Tetracosane

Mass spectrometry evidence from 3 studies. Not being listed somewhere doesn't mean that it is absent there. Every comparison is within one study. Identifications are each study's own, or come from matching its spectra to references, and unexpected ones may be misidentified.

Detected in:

inflorescence (Arabidopsis thaliana) [1 study]
leaf (Arabidopsis thaliana) [1 study]
root (Arabidopsis thaliana) [1 study]
anther (Zea mays) [1 study]

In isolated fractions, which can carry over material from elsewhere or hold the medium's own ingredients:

leaf, apoplastic fluid (Arabidopsis thaliana) [1 study]